slc4a2a (Anion exchange protein), Danio rerio

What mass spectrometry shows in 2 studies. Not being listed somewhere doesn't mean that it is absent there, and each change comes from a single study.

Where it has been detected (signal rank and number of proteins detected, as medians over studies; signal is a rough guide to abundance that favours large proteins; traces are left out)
* PAC2 cells  #3000 of 6400 (1 study)
* embryo  #5100 of 7700 (1 study)

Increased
* zebrafish PAC2 embryonic cell line cultured cells | day 28 (late stationary phase) vs day 4 (early exponential phase) | 2.2x (n=3)